CMC4, Cx9C motif-containing protein 4 in Homo sapiens

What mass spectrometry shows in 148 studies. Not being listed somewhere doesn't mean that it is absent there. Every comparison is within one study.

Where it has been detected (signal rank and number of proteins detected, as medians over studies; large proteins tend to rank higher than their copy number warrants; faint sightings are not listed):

left ventricle	rank 1500 of 5600 (4 studies, 980 to 3800)
heart left ventricle	rank 1400 of 4900 (2 studies, 1200 to 1600)
interventricular septum	rank 1500 of 5400 (1 study)
heart	rank 1300 of 3100 (4 studies, 540 to 2500)
left atrium	rank 1700 of 5300 (1 study)
right atrium	rank 1700 of 5200 (2 studies, 1500 to 1900)
mobilized peripheral blood CD34+ cells	rank 2300 of 8300 (1 study)
PANC-1 cells	rank 2600 of 7800 (3 studies, 1300 to 2700)
motor cortex	rank 1600 of 3000 (1 study)
leukemic stem/progenitor cells	rank 2700 of 7800 (1 study)
lymphoma cell lines	rank 2900 of 9100 (1 study)
PANC-1 and stellate cell co-culture	rank 1500 of 2200 (1 study)
AML cells	rank 2500 of 6000 (1 study)
synovial fibroblasts	rank 2500 of 6000 (1 study)
A-498 cells	rank 2900 of 7400 (1 study)
articular chondrocytes	rank 2900 of 7200 (1 study)
bone marrow plasma cells	rank 2400 of 4900 (2 studies, 2000 to 2800)
ovarian tumor	rank 3300 of 8900 (1 study)
foreskin fibroblasts	rank 3000 of 7200 (1 study)
LGG275 astrocytoma cells	rank 2600 of 5300 (1 study)
primary hepatocytes	rank 2600 of 5400 (2 studies, 2100 to 3100)
kidney	rank 1900 of 3000 (1 study)
iPSC-derived midbrain dopaminergic neurons	rank 2900 of 6800 (2 studies, 2400 to 3400)
skin mast cells	rank 1900 of 2900 (1 study)
MD55A3 cells	rank 3100 of 7700 (1 study)
prostate cancer organoids	rank 3100 of 7100 (1 study)
A431 cells	rank 2900 of 6200 (2 studies, 2800 to 3000)
myocardium	rank 2900 of 6000 (1 study)
induced hepatocytes	rank 2900 of 5900 (1 study)
A549-hACE2 cells	rank 3200 of 6700 (1 study)
anterior lens capsule	rank 2900 of 5500 (1 study)
EBC-1 cells	rank 2800 of 5000 (2 studies, 1600 to 4000)
HEK293T cells	rank 3000 of 5800 (8 studies, middle half 2300 to 3900)
A549-hACE2 cells (Homo sapiens with Severe acute respiratory syndrome coronavirus 2)	rank 3300 of 6700 (1 study)
N/TERT-1 keratinocytes	rank 3300 of 6900 (1 study)
HSMM-C3 cells	rank 2700 of 4100 (1 study)
HEK293 cells	rank 3600 of 7100 (5 studies, 550 to 5000)
colon	rank 3000 of 4800 (1 study)
breast tumor	rank 3000 of 4600 (1 study)
fibroblasts	rank 3600 of 6800 (1 study)
hippocampus	rank 2900 of 4200 (1 study)
cerebral cortex	rank 3300 of 5600 (1 study)
BT-20 cells	rank 4000 of 8100 (1 study)
LX-2 cells	rank 3800 of 7300 (2 studies, 3200 to 4500)
RC-K8 cells	rank 4000 of 7800 (1 study)
embryoid bodies	rank 3900 of 7200 (1 study)
CD34+ hematopoietic stem/progenitor cells	rank 3800 of 7000 (1 study)
Flp-In 293 cells	rank 4000 of 7700 (1 study)
A549 cells (Homo sapiens with Influenza A virus)	rank 4200 of 8600 (1 study)
luminal progenitor cells	rank 3500 of 5800 (1 study)
HAP1 cells	rank 4000 of 7600 (3 studies, 3700 to 5500)
monocyte-derived macrophages	rank 3600 of 5800 (1 study)
NCI-H929 cells	rank 4300 of 8500 (1 study)
kidney cortex	rank 3700 of 6200 (1 study)
retinal pigment epithelium	rank 4000 of 7100 (1 study)
kidney tubulointerstitium	rank 3900 of 6800 (1 study)
mesenchymal stem cells	rank 4000 of 6900 (2 studies, 3900 to 4100)
SUM159PT cells	rank 4000 of 6800 (2 studies, 3900 to 4000)
OCI-Ly1 cells	rank 4300 of 7900 (1 study)
MCF10A cells	rank 3900 of 6300 (1 study)
U937 cells	rank 4100 of 6800 (2 studies, 3700 to 4500)
A375 cells	rank 4400 of 8000 (4 studies, 660 to 5400)
PC-3 cells	rank 4700 of 9000 (1 study)
AsPC-1 cells	rank 4100 of 6700 (1 study)
THP-1 macrophages	rank 3800 of 5600 (1 study)
fibroblasts (Homo sapiens with Human betaherpesvirus 5)	rank 4200 of 6900 (1 study)
Merkel cell carcinoma xenograft tumor (Homo sapiens with Mus musculus)	rank 5300 of 11000 (1 study)
OPM-2 cells	rank 4700 of 8100 (1 study)
HaCaT cells (Homo sapiens with Human alphaherpesvirus 1)	rank 4000 of 5800 (1 study)
synovial membrane	rank 4400 of 7000 (1 study)
cervical squamous cell carcinoma cells	rank 4200 of 6300 (1 study)
esophagus	rank 4100 of 6000 (1 study)
SW620 cells	rank 4500 of 7200 (1 study)
HaCaT cells	rank 4000 of 5800 (1 study)
MDA-MB-231 cells	rank 4700 of 7700 (3 studies, 3400 to 4700)
SW1990 cells	rank 4500 of 7000 (1 study)
pancreatic neuroendocrine neoplasm	rank 4500 of 7000 (1 study)
SNU-C5 cells (Homo sapiens with Escherichia coli)	rank 5200 of 9100 (1 study)
MCF7 cells	rank 4400 of 6400 (1 study)
MM.1S cells	rank 4600 of 7000 (3 studies, 1900 to 5600)
pancreatic cancer cells	rank 4400 of 6300 (1 study)
iPSC-derived cardiomyocytes	rank 5800 of 11000 (1 study)
SNU-C5 cells	rank 5000 of 8000 (1 study)
HepG2 cells	rank 5200 of 8400 (2 studies)
LP-1 cells	rank 5200 of 8100 (1 study)
microglia	rank 5100 of 7200 (1 study)
NCI-H1975 cells	rank 5300 of 7900 (1 study)
KYSE-270 cells	rank 5500 of 8300 (1 study)
JJN-3 cells	rank 5600 of 8400 (1 study)
TT cells	rank 5500 of 8100 (1 study)
colorectal tumor	rank 6100 of 10000 (1 study)
HT-1080 cells	rank 5800 of 8900 (1 study)
kidney tubular epithelial cells	rank 6000 of 9200 (1 study)
endothelial colony forming cells	rank 5700 of 8300 (1 study)
HCT116 cells	rank 6000 of 9000 (1 study)
head and neck squamous cell carcinoma tumor	rank 6300 of 9200 (1 study)
MDA-MB-468 cells	rank 7400 of 11000 (1 study)

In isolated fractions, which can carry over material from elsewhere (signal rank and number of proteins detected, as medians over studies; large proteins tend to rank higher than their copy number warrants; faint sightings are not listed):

MDA-MB-231 cells, perchloric acid-soluble fraction	rank 110 of 540 (1 study)
N/TERT keratinocytes, cell surface	rank 840 of 2800 (1 study)

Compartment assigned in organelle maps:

mitochondrion	Flp-In 293 cells, MRC-5 cells, HEK293 cells, A549 cells
nucleus (UniProt gives mitochondrion)	NCI-H1568 cells, NCI-H1975 cells, NCI-H2009 cells, NCI-H727 cells

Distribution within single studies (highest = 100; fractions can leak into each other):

BT-549 cells 100, LCC2 cells 93, MCF7 cells 90, SK-BR-3 cells 83, down to HCC1187 cells 47
MDA-MB-157 cells 100, HCC1143 cells 62, SUM149PT cells 59, MCF7 cells 55, down to T47D cells 34
HCC1937 cells 100, BT-549 cells 93, MDA-MB-453 cells 90, MDA-MB-468 cells 71, down to HCC1599 cells 29
foreskin fibroblasts 100, embryoid bodies 61, induced pluripotent stem cells 52
TALL-104 cells 100, NALL-1 cells 82, Kasumi-10 cells 69, COG-LL-356h cells 61, down to MOLT-4 cells 13
white adipose tissue 100, stromal vascular fraction 76

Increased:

Torin plus ATR inhibitor vs Torin alone, in cultured human cells (FamC set): 1.4-fold (n=4)
indisulam (24 h) vs DMSO, in human HCT116 cells: 3.5-fold (n=6)
narciclasine (24 h) vs DMSO, in human HMC3 microglial cells: 1.8-fold (n=3)
induced hepatocytes vs iPSCs, both control, in induced hepatocytes differentiated from human iPSCs in culture vs human induced pluripotent stem cells: 1.6-fold (n=5)
differentiation time point 10 vs time point 1, in human iPSC-derived NGN2-induced glutamatergic neurons: 4.9-fold (n=2)
day 13 of differentiation vs day 0 iPSCs, in human Ff-I01 iPSCs differentiated into hepatocyte-like cells in 2D culture: 1.4-fold (n=3)
day 17 of differentiation vs day 0 iPSCs, in human Ff-I01 iPSCs differentiated into hepatocyte-like cells in 2D culture: 2.2-fold (n=2)
day 21 of differentiation vs day 0 iPSCs, in human Ff-I01 iPSCs differentiated into hepatocyte-like cells in 2D culture: 1.6-fold (n=3)
aortic valve stenosis vs mitral valve regurgitation, in left ventricular myocardial tissue of human adults: 2.6-fold (n=17)
long-term estrogen deprivation vs parental regular medium, in human MCF7 breast cancer cells: 5.3-fold (n=3)
crenolanib plus HPI-1 combination vs DMSO control, in human MOLM-14 acute myeloid leukemia cells: 1.5-fold (n=3)
IFN-γ (48 h) vs no IFN-γ, both with PTP4A1 siRNA, in human NCI-H1944 lung adenocarcinoma cells: 1.5-fold (n=3)
500 nM brequinar (7 days) vs DMSO, in human PaTu-8902 pancreatic cancer cells: 1.7-fold (n=3)
differentiation for 10 days vs undifferentiated, wild type, in human SH-SY5Y neuroblastoma cells: 2.8-fold (n=3)
PMA-differentiated M0 macrophages vs undifferentiated THP-1 monocytes, in PMA-differentiated human THP-1 macrophages vs human THP-1 cells: 2.2-fold (n=3)
temozolomide for 13 days vs untreated, in human U251 glioblastoma cells under continuous temozolomide treatment: 1.6-fold (n=5)

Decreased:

gemcitabine (20 nM, 24 h) vs untreated, in human A375 melanoma cells: 1.5-fold (n=3)
EBV infection (2 days) vs uninfected, in primary B cells isolated from human peripheral blood and cultured: 1.6-fold (n=3)
EBV infection (4 days) vs uninfected, in primary B cells isolated from human peripheral blood and cultured: 1.6-fold (n=3)
KRAS G13D vs wild-type KRAS expression, in human HEK293 Flp-In T-REx cells with tetracycline-induced KRAS-APEX2 fusion: 1.6-fold (n=3)
HA-tagged Orf9b expression vs mock, in wild-type cells, in human HEK293 cells grown on galactose medium: quantified only in WT mock (n=4)
NDUFS2 knockout vs wild type, in human HEK293T cells: 1.8-fold (n=3)
ATP5PD knockout vs wild type, in human HEK293T cells: 1.9-fold (n=3)
MG132 vs DMSO in complete medium, in human HEK293T cells: 2.2-fold (n=4)
MLN4924 vs DMSO in complete medium, in human HEK293T cells: 1.5-fold (n=4)
MG132 vs DMSO in cysteine-free medium, in human HEK293T cells: 2.6-fold (n=4)
MLN4924 vs DMSO in cysteine-free medium, in human HEK293T cells: 1.6-fold (n=4)
elesclomol with CuCl2 vs vehicle (DMSO), in human HT-1080 fibrosarcoma cells: 1.4-fold (n=3)
day 14 of neuronal induction vs undifferentiated iPSCs, in human iPSC-derived cells carrying doxycycline-inducible NGN2, cultured feeder-free: 1.6-fold (n=3)
iPSC 201B7 vs parental dermal fibroblasts, in human induced pluripotent stem cells 201B7 vs human dermal fibroblasts HDF1388 in culture: 1.9-fold (n=3)
day 4 of differentiation vs day 0 iPSCs, in human Ff-I01 iPSCs differentiated into hepatocyte-like cells in 2D culture: 2.2-fold (n=2)
A-83-01 vs no inhibitor, both with TGFb, in human LX2 hepatic stellate cells: 1.6-fold (n=3)
ONECUT2 induction with doxycycline vs uninduced, in human NCI-H510 small cell lung cancer cells with doxycycline-inducible ONECUT2: 2.2-fold (n=4)
48 h after enzymatic dissociation vs undissociated monolayer, in human induced pluripotent stem cell-derived retinal pigment epithelium monolayers: 1.5-fold (n=3)
2 days after wounding vs 1 day after wounding, in full-thickness skin biopsies from leg wounds of healthy older adults: 2.4-fold (n=14)
7 days after wounding vs 1 day after wounding, in full-thickness skin biopsies from leg wounds of healthy older adults: 2.3-fold (n=14)
temozolomide for 6 days vs untreated, in human U251 glioblastoma cells under continuous temozolomide treatment: 1.7-fold (n=5)

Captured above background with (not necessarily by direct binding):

GlcNAz labeling vs no GlcNAz, in GlcNAz click-chemistry pull-downs from human HEK293T cells: 12-fold (n=3)

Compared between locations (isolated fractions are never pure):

membrane/organelle fraction vs cytosol, resting cells, in Homo sapiens CD4+ T cells: 7.4-fold higher (n=3)
fibroblasts vs iPSCs, in Homo sapiens: 1.8-fold higher (n=3)
left atrium vs left ventricle, in human heart tissue biopsies from patients undergoing mitral valve surgery: 2-fold lower (n=3)